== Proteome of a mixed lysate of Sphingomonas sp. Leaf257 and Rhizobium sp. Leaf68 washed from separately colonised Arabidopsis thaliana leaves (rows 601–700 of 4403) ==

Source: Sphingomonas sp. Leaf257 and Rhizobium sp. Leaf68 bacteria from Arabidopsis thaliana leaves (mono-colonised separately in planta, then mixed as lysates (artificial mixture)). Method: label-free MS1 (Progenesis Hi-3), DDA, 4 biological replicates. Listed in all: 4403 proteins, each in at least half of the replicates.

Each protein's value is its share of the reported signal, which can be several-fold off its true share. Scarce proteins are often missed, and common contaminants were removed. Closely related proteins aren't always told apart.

{"rank": 601, "gene_or_accession": "1736309.3.peg.4118", "protein_name": "Sulfur carrier protein ThiS / Thiazole synthase (EC 2.8.1.10)", "organism": "Sphingomonas sp. Leaf257", "abundance (%)": 0.028}
{"rank": 602, "gene_or_accession": "1736231.3.peg.3718", "protein_name": "Inorganic pyrophosphatase (EC 3.6.1.1)", "organism": "Rhizobium sp. Leaf68", "abundance (%)": 0.028}
{"rank": 603, "gene_or_accession": "1736309.3.peg.1423", "protein_name": "hypothetical protein", "organism": "Sphingomonas sp. Leaf257", "abundance (%)": 0.028}
{"rank": 604, "gene_or_accession": "1736231.3.peg.1370", "protein_name": "Large protein containing transglutaminase-like domain", "organism": "Rhizobium sp. Leaf68", "abundance (%)": 0.028}
{"rank": 605, "gene_or_accession": "1736231.3.peg.877", "protein_name": "Peroxiredoxin", "organism": "Rhizobium sp. Leaf68", "abundance (%)": 0.028}
{"rank": 606, "gene_or_accession": "1736309.3.peg.3375", "protein_name": "Aspartate aminotransferase (EC 2.6.1.1)", "organism": "Sphingomonas sp. Leaf257", "abundance (%)": 0.028}
{"rank": 607, "gene_or_accession": "1736231.3.peg.1910", "protein_name": "Alcohol dehydrogenase (EC 1.1.1.1)", "organism": "Rhizobium sp. Leaf68", "abundance (%)": 0.028}
{"rank": 608, "gene_or_accession": "1736231.3.peg.2176", "protein_name": "RidA/YER057c/UK114 superfamily, group 1", "organism": "Rhizobium sp. Leaf68", "abundance (%)": 0.027}
{"rank": 609, "gene_or_accession": "1736309.3.peg.1003", "protein_name": "Glutamate synthase", "organism": "Sphingomonas sp. Leaf257", "abundance (%)": 0.027}
{"rank": 610, "gene_or_accession": "1736309.3.peg.3331", "protein_name": "NADH dehydrogenase (EC 1.6.99.3)", "organism": "Sphingomonas sp. Leaf257", "abundance (%)": 0.027}
{"rank": 611, "gene_or_accession": "1736231.3.peg.1204", "protein_name": "DNA-directed RNA polymerase beta' subunit (EC 2.7.7.6)", "organism": "Rhizobium sp. Leaf68", "abundance (%)": 0.027}
{"rank": 612, "gene_or_accession": "1736231.3.peg.1137", "protein_name": "hypothetical protein", "organism": "Rhizobium sp. Leaf68", "abundance (%)": 0.027}
{"rank": 613, "gene_or_accession": "1736231.3.peg.1914", "protein_name": "ABC transporter, substrate-binding protein (cluster 1, maltose/g3p/polyamine/iron)", "organism": "Rhizobium sp. Leaf68", "abundance (%)": 0.027}
{"rank": 614, "gene_or_accession": "1736309.3.peg.1536", "protein_name": "hypothetical protein", "organism": "Sphingomonas sp. Leaf257", "abundance (%)": 0.027}
{"rank": 615, "gene_or_accession": "1736309.3.peg.1008", "protein_name": "NAD-dependent epimerase/dehydratase", "organism": "Sphingomonas sp. Leaf257", "abundance (%)": 0.027}
{"rank": 616, "gene_or_accession": "1736231.3.peg.3728", "protein_name": "ABC transporter, substrate-binding protein PA3836", "organism": "Rhizobium sp. Leaf68", "abundance (%)": 0.027}
{"rank": 617, "gene_or_accession": "1736309.3.peg.2334", "protein_name": "Dihydroxy-acid dehydratase (EC 4.2.1.9)", "organism": "Sphingomonas sp. Leaf257", "abundance (%)": 0.027}
{"rank": 618, "gene_or_accession": "1736231.3.peg.2145", "protein_name": "Alanyl-tRNA synthetase (EC 6.1.1.7)", "organism": "Rhizobium sp. Leaf68", "abundance (%)": 0.027}
{"rank": 619, "gene_or_accession": "1736231.3.peg.1572", "protein_name": "hypothetical protein", "organism": "Rhizobium sp. Leaf68", "abundance (%)": 0.027}
{"rank": 620, "gene_or_accession": "1736309.3.peg.3666", "protein_name": "Glutamyl-tRNA synthetase (EC 6.1.1.17)", "organism": "Sphingomonas sp. Leaf257", "abundance (%)": 0.027}
{"rank": 621, "gene_or_accession": "1736231.3.peg.1211", "protein_name": "Transcription antitermination protein NusG", "organism": "Rhizobium sp. Leaf68", "abundance (%)": 0.027}
{"rank": 622, "gene_or_accession": "1736309.3.peg.2179", "protein_name": "hypothetical protein", "organism": "Sphingomonas sp. Leaf257", "abundance (%)": 0.027}
{"rank": 623, "gene_or_accession": "1736309.3.peg.4121", "protein_name": "Succinyl-CoA:3-ketoacid-coenzyme A transferase subunit A (EC 2.8.3.5)", "organism": "Sphingomonas sp. Leaf257", "abundance (%)": 0.027}
{"rank": 624, "gene_or_accession": "1736231.3.peg.3127", "protein_name": "Transcription termination protein NusA", "organism": "Rhizobium sp. Leaf68", "abundance (%)": 0.027}
{"rank": 625, "gene_or_accession": "1736309.3.peg.3221", "protein_name": "Ribosomal silencing factor RsfA", "organism": "Sphingomonas sp. Leaf257", "abundance (%)": 0.027}
{"rank": 626, "gene_or_accession": "1736309.3.peg.3690", "protein_name": "NADH-ubiquinone oxidoreductase chain D (EC 1.6.5.3)", "organism": "Sphingomonas sp. Leaf257", "abundance (%)": 0.027}
{"rank": 627, "gene_or_accession": "1736309.3.peg.3113", "protein_name": "FIG01095310: hypothetical protein", "organism": "Sphingomonas sp. Leaf257", "abundance (%)": 0.027}
{"rank": 628, "gene_or_accession": "1736231.3.peg.4408", "protein_name": "LSU ribosomal protein L28p @ LSU ribosomal protein L28p, zinc-independent", "organism": "Rhizobium sp. Leaf68", "abundance (%)": 0.026}
{"rank": 629, "gene_or_accession": "1736231.3.peg.3024", "protein_name": "S-adenosylmethionine synthetase (EC 2.5.1.6)", "organism": "Rhizobium sp. Leaf68", "abundance (%)": 0.026}
{"rank": 630, "gene_or_accession": "1736309.3.peg.69", "protein_name": "SSU ribosomal protein S21p", "organism": "Sphingomonas sp. Leaf257", "abundance (%)": 0.026}
{"rank": 631, "gene_or_accession": "1736309.3.peg.59", "protein_name": "Deoxyuridine 5'-triphosphate nucleotidohydrolase (EC 3.6.1.23)", "organism": "Sphingomonas sp. Leaf257", "abundance (%)": 0.026}
{"rank": 632, "gene_or_accession": "1736309.3.peg.3157", "protein_name": "Catalase-like heme-binding protein", "organism": "Sphingomonas sp. Leaf257", "abundance (%)": 0.026}
{"rank": 633, "gene_or_accession": "1736309.3.peg.1956", "protein_name": "RND efflux system, membrane fusion protein", "organism": "Sphingomonas sp. Leaf257", "abundance (%)": 0.026}
{"rank": 634, "gene_or_accession": "1736309.3.peg.4060", "protein_name": "Oar-like outer membrane protein protein, OmpA family", "organism": "Sphingomonas sp. Leaf257", "abundance (%)": 0.026}
{"rank": 635, "gene_or_accession": "1736231.3.peg.3830", "protein_name": "Carboxyl-terminal protease (EC 3.4.21.102)", "organism": "Rhizobium sp. Leaf68", "abundance (%)": 0.026}
{"rank": 636, "gene_or_accession": "1736231.3.peg.55", "protein_name": "Nitrogen regulatory protein P-II", "organism": "Rhizobium sp. Leaf68", "abundance (%)": 0.026}
{"rank": 637, "gene_or_accession": "1736309.3.peg.2933", "protein_name": "hypothetical protein", "organism": "Sphingomonas sp. Leaf257", "abundance (%)": 0.026}
{"rank": 638, "gene_or_accession": "1736309.3.peg.3400", "protein_name": "L-glyceraldehyde 3-phosphate reductase", "organism": "Sphingomonas sp. Leaf257", "abundance (%)": 0.026}
{"rank": 639, "gene_or_accession": "1736231.3.peg.2255", "protein_name": "Cold shock protein of CSP family", "organism": "Rhizobium sp. Leaf68", "abundance (%)": 0.026}
{"rank": 640, "gene_or_accession": "1736231.3.peg.3930", "protein_name": "Adenosylhomocysteinase (EC 3.3.1.1)", "organism": "Rhizobium sp. Leaf68", "abundance (%)": 0.026}
{"rank": 641, "gene_or_accession": "1736309.3.peg.1047", "protein_name": "Dipeptidyl aminopeptidases/acylaminoacyl-peptidases", "organism": "Sphingomonas sp. Leaf257", "abundance (%)": 0.026}
{"rank": 642, "gene_or_accession": "1736309.3.peg.3210", "protein_name": "Threonyl-tRNA synthetase (EC 6.1.1.3)", "organism": "Sphingomonas sp. Leaf257", "abundance (%)": 0.026}
{"rank": 643, "gene_or_accession": "1736309.3.peg.1454", "protein_name": "Protein translocase subunit SecD", "organism": "Sphingomonas sp. Leaf257", "abundance (%)": 0.025}
{"rank": 644, "gene_or_accession": "1736309.3.peg.1115", "protein_name": "hypothetical protein", "organism": "Sphingomonas sp. Leaf257", "abundance (%)": 0.025}
{"rank": 645, "gene_or_accession": "1736309.3.peg.3445", "protein_name": "Phosphogluconate dehydratase (EC 4.2.1.12)", "organism": "Sphingomonas sp. Leaf257", "abundance (%)": 0.025}
{"rank": 646, "gene_or_accession": "1736309.3.peg.3082", "protein_name": "Ferric uptake regulation protein FUR", "organism": "Sphingomonas sp. Leaf257", "abundance (%)": 0.025}
{"rank": 647, "gene_or_accession": "1736309.3.peg.3901", "protein_name": "Uncharacterized protein CC_3748", "organism": "Sphingomonas sp. Leaf257", "abundance (%)": 0.025}
{"rank": 648, "gene_or_accession": "1736309.3.peg.3920", "protein_name": "Outer membrane beta-barrel assembly protein BamE", "organism": "Sphingomonas sp. Leaf257", "abundance (%)": 0.025}
{"rank": 649, "gene_or_accession": "1736309.3.peg.4230", "protein_name": "Uridylate kinase (EC 2.7.4.22)", "organism": "Sphingomonas sp. Leaf257", "abundance (%)": 0.025}
{"rank": 650, "gene_or_accession": "1736309.3.peg.2744", "protein_name": "Chemotaxis response regulator protein-glutamate methylesterase CheB (EC 3.1.1.61)", "organism": "Sphingomonas sp. Leaf257", "abundance (%)": 0.025}
{"rank": 651, "gene_or_accession": "1736309.3.peg.709", "protein_name": "Beta-lactamase class C-like and penicillin binding proteins (PBPs) superfamily", "organism": "Sphingomonas sp. Leaf257", "abundance (%)": 0.025}
{"rank": 652, "gene_or_accession": "1736309.3.peg.1666", "protein_name": "Carbamoyl-phosphate synthase large chain (EC 6.3.5.5)", "organism": "Sphingomonas sp. Leaf257", "abundance (%)": 0.025}
{"rank": 653, "gene_or_accession": "1736309.3.peg.3188", "protein_name": "", "organism": "Sphingomonas sp. Leaf257", "abundance (%)": 0.025}
{"rank": 654, "gene_or_accession": "1736231.3.peg.4544", "protein_name": "Phosphate ABC transporter, ATP-binding protein PstB (TC 3.A.1.7.1)", "organism": "Rhizobium sp. Leaf68", "abundance (%)": 0.024}
{"rank": 655, "gene_or_accession": "1736231.3.peg.1871", "protein_name": "Transcription elongation factor GreA", "organism": "Rhizobium sp. Leaf68", "abundance (%)": 0.024}
{"rank": 656, "gene_or_accession": "1736309.3.peg.3004", "protein_name": "Multimodular transpeptidase-transglycosylase (EC 2.4.1.129) (EC 3.4.-.-)", "organism": "Sphingomonas sp. Leaf257", "abundance (%)": 0.024}
{"rank": 657, "gene_or_accession": "1736231.3.peg.1920", "protein_name": "Alcohol dehydrogenase (EC 1.1.1.1)", "organism": "Rhizobium sp. Leaf68", "abundance (%)": 0.024}
{"rank": 658, "gene_or_accession": "1736231.3.peg.2114", "protein_name": "Dihydroxy-acid dehydratase (EC 4.2.1.9)", "organism": "Rhizobium sp. Leaf68", "abundance (%)": 0.024}
{"rank": 659, "gene_or_accession": "1736309.3.peg.769", "protein_name": "GcrA cell cycle regulator", "organism": "Sphingomonas sp. Leaf257", "abundance (%)": 0.024}
{"rank": 660, "gene_or_accession": "1736309.3.peg.1645", "protein_name": "hypothetical protein", "organism": "Sphingomonas sp. Leaf257", "abundance (%)": 0.024}
{"rank": 661, "gene_or_accession": "1736309.3.peg.3446", "protein_name": "Glucokinase (EC 2.7.1.2)", "organism": "Sphingomonas sp. Leaf257", "abundance (%)": 0.024}
{"rank": 662, "gene_or_accession": "1736309.3.peg.1411", "protein_name": "hypothetical protein", "organism": "Sphingomonas sp. Leaf257", "abundance (%)": 0.024}
{"rank": 663, "gene_or_accession": "1736309.3.peg.3853", "protein_name": "IMP cyclohydrolase (EC 3.5.4.10) / Phosphoribosylaminoimidazolecarboxamide formyltransferase (EC 2.1.2.3)", "organism": "Sphingomonas sp. Leaf257", "abundance (%)": 0.024}
{"rank": 664, "gene_or_accession": "1736231.3.peg.1207", "protein_name": "LSU ribosomal protein L7p/L12p (P1/P2)", "organism": "Rhizobium sp. Leaf68", "abundance (%)": 0.024}
{"rank": 665, "gene_or_accession": "1736309.3.peg.3022", "protein_name": "Alkyl hydroperoxide reductase subunit C-like protein", "organism": "Sphingomonas sp. Leaf257", "abundance (%)": 0.024}
{"rank": 666, "gene_or_accession": "1736309.3.peg.1857", "protein_name": "hypothetical protein", "organism": "Sphingomonas sp. Leaf257", "abundance (%)": 0.024}
{"rank": 667, "gene_or_accession": "1736309.3.peg.706", "protein_name": "Periplasmic thiol:disulfide interchange protein DsbA", "organism": "Sphingomonas sp. Leaf257", "abundance (%)": 0.024}
{"rank": 668, "gene_or_accession": "1736309.3.peg.1881", "protein_name": "Cystathionine beta-synthase (EC 4.2.1.22)", "organism": "Sphingomonas sp. Leaf257", "abundance (%)": 0.024}
{"rank": 669, "gene_or_accession": "1736309.3.peg.415", "protein_name": "Peptide-methionine (R)-S-oxide reductase MsrB (EC 1.8.4.12)", "organism": "Sphingomonas sp. Leaf257", "abundance (%)": 0.024}
{"rank": 670, "gene_or_accession": "1736309.3.peg.3414", "protein_name": "Alanyl-tRNA synthetase (EC 6.1.1.7)", "organism": "Sphingomonas sp. Leaf257", "abundance (%)": 0.024}
{"rank": 671, "gene_or_accession": "1736309.3.peg.732", "protein_name": "hypothetical protein", "organism": "Sphingomonas sp. Leaf257", "abundance (%)": 0.023}
{"rank": 672, "gene_or_accession": "1736309.3.peg.2333", "protein_name": "hypothetical protein", "organism": "Sphingomonas sp. Leaf257", "abundance (%)": 0.023}
{"rank": 673, "gene_or_accession": "1736231.3.peg.510", "protein_name": "2',3'-cyclic-nucleotide 2'-phosphodiesterase (EC 3.1.4.16) / 3'-nucleotidase (EC 3.1.3.6)", "organism": "Rhizobium sp. Leaf68", "abundance (%)": 0.023}
{"rank": 674, "gene_or_accession": "1736309.3.peg.990", "protein_name": "Translation initiation factor 2", "organism": "Sphingomonas sp. Leaf257", "abundance (%)": 0.023}
{"rank": 675, "gene_or_accession": "1736231.3.peg.3048", "protein_name": "Integration host factor beta subunit", "organism": "Rhizobium sp. Leaf68", "abundance (%)": 0.023}
{"rank": 676, "gene_or_accession": "1736231.3.peg.3301", "protein_name": "FIG00450156: hypothetical protein", "organism": "Rhizobium sp. Leaf68", "abundance (%)": 0.023}
{"rank": 677, "gene_or_accession": "1736309.3.peg.1466", "protein_name": "hypothetical protein", "organism": "Sphingomonas sp. Leaf257", "abundance (%)": 0.023}
{"rank": 678, "gene_or_accession": "1736309.3.peg.426", "protein_name": "Adenylate kinase (EC 2.7.4.3)", "organism": "Sphingomonas sp. Leaf257", "abundance (%)": 0.023}
{"rank": 679, "gene_or_accession": "1736309.3.peg.330", "protein_name": "Phosphoribosylformylglycinamidine synthase, glutamine amidotransferase subunit (EC 6.3.5.3)", "organism": "Sphingomonas sp. Leaf257", "abundance (%)": 0.023}
{"rank": 680, "gene_or_accession": "1736309.3.peg.336", "protein_name": "GMP synthase [glutamine-hydrolyzing], amidotransferase subunit (EC 6.3.5.2) / GMP synthase [glutamine-hydrolyzing], ATP pyrophosphatase subunit (EC 6.3.5.2)", "organism": "Sphingomonas sp. Leaf257", "abundance (%)": 0.023}
{"rank": 681, "gene_or_accession": "1736231.3.peg.914", "protein_name": "Exodeoxyribonuclease VII small subunit (EC 3.1.11.6)", "organism": "Rhizobium sp. Leaf68", "abundance (%)": 0.023}
{"rank": 682, "gene_or_accession": "1736231.3.peg.798", "protein_name": "Oxidoreductase, aldo/keto reductase family", "organism": "Rhizobium sp. Leaf68", "abundance (%)": 0.023}
{"rank": 683, "gene_or_accession": "1736231.3.peg.1492", "protein_name": "Uncharacterized protein SMc03999", "organism": "Rhizobium sp. Leaf68", "abundance (%)": 0.023}
{"rank": 684, "gene_or_accession": "1736231.3.peg.1889", "protein_name": "RNA polymerase sigma factor RpoD", "organism": "Rhizobium sp. Leaf68", "abundance (%)": 0.023}
{"rank": 685, "gene_or_accession": "1736231.3.peg.601", "protein_name": "hypothetical protein", "organism": "Rhizobium sp. Leaf68", "abundance (%)": 0.023}
{"rank": 686, "gene_or_accession": "1736309.3.peg.2857", "protein_name": "NAD-specific glutamate dehydrogenase (EC 1.4.1.2), large form", "organism": "Sphingomonas sp. Leaf257", "abundance (%)": 0.023}
{"rank": 687, "gene_or_accession": "1736309.3.peg.3791", "protein_name": "Inorganic pyrophosphatase (EC 3.6.1.1)", "organism": "Sphingomonas sp. Leaf257", "abundance (%)": 0.023}
{"rank": 688, "gene_or_accession": "1736309.3.peg.1799", "protein_name": "hypothetical protein", "organism": "Sphingomonas sp. Leaf257", "abundance (%)": 0.023}
{"rank": 689, "gene_or_accession": "1736231.3.peg.380", "protein_name": "Aspartyl-tRNA(Asn) amidotransferase subunit A (EC 6.3.5.6) @ Glutamyl-tRNA(Gln) amidotransferase subunit A (EC 6.3.5.7)", "organism": "Rhizobium sp. Leaf68", "abundance (%)": 0.023}
{"rank": 690, "gene_or_accession": "1736231.3.peg.3082", "protein_name": "3-hydroxyacyl-[acyl-carrier-protein] dehydratase, FabA form (EC 4.2.1.59) @ Trans-2-decenoyl-[acyl-carrier-protein] isomerase (EC 5.3.3.14)", "organism": "Rhizobium sp. Leaf68", "abundance (%)": 0.023}
{"rank": 691, "gene_or_accession": "1736309.3.peg.1643", "protein_name": "Electron transfer flavoprotein, beta subunit", "organism": "Sphingomonas sp. Leaf257", "abundance (%)": 0.022}
{"rank": 692, "gene_or_accession": "1736309.3.peg.2529", "protein_name": "peptidoglycan binding domain-containing protein", "organism": "Sphingomonas sp. Leaf257", "abundance (%)": 0.022}
{"rank": 693, "gene_or_accession": "1736309.3.peg.3227", "protein_name": "oxidoreductase of aldo/keto reductase family, subgroup 1", "organism": "Sphingomonas sp. Leaf257", "abundance (%)": 0.022}
{"rank": 694, "gene_or_accession": "1736309.3.peg.3858", "protein_name": "N-acetylglutamate kinase (EC 2.7.2.8)", "organism": "Sphingomonas sp. Leaf257", "abundance (%)": 0.022}
{"rank": 695, "gene_or_accession": "1736231.3.peg.4026", "protein_name": "Glycerol-3-phosphate ABC transporter, substrate-binding protein UgpB", "organism": "Rhizobium sp. Leaf68", "abundance (%)": 0.022}
{"rank": 696, "gene_or_accession": "1736231.3.peg.3817", "protein_name": "LSU ribosomal protein L21p", "organism": "Rhizobium sp. Leaf68", "abundance (%)": 0.022}
{"rank": 697, "gene_or_accession": "1736231.3.peg.2091", "protein_name": "LSU ribosomal protein L24p (L26e)", "organism": "Rhizobium sp. Leaf68", "abundance (%)": 0.022}
{"rank": 698, "gene_or_accession": "1736231.3.peg.1919", "protein_name": "Aldehyde dehydrogenase (EC 1.2.1.3)", "organism": "Rhizobium sp. Leaf68", "abundance (%)": 0.022}
{"rank": 699, "gene_or_accession": "1736309.3.peg.2636", "protein_name": "Metallopeptidase", "organism": "Sphingomonas sp. Leaf257", "abundance (%)": 0.022}
{"rank": 700, "gene_or_accession": "1736309.3.peg.3012", "protein_name": "LSU ribosomal protein L35p", "organism": "Sphingomonas sp. Leaf257", "abundance (%)": 0.022}